== Helicobacter pylori gltA (Citrate synthase) ==

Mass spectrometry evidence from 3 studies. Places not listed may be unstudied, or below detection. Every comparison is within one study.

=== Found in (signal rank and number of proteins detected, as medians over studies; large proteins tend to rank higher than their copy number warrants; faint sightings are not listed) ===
  cultured cells  no. 38 of 1100 (3 studies, 31 to 300)

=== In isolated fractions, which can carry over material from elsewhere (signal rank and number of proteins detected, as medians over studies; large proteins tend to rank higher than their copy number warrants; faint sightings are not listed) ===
  cultured cells, shaving supernatant  no. 14 of 800 (1 study)

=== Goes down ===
  trypsin shaving vs no trypsin, 10 min, unfixed cells [shaving supernatant of live Helicobacter pylori strain J99 cells]: 2x (n=4)
  trypsin shaving vs no trypsin, 20 min, unfixed cells [shaving supernatant of live Helicobacter pylori strain J99 cells]: 1.8x (n=4)